# CD630_17490 (2-hydroxyacyl-CoA dehydratase), Clostridioides difficile

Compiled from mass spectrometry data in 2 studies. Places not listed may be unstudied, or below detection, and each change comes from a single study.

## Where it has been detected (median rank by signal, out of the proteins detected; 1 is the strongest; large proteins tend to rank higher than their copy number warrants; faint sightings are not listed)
• cultured cells (Clostridioides difficile with Agathobacter rectalis); #160 of 1700 (1 study)
• cultured cells; #260 of 1700 (2 studies, 160 to 350)

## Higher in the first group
• co-culture with Agathobacter rectalis vs mono-culture, in Clostridioides difficile 630 grown anaerobically in mGAM medium: 2.8x (n=4)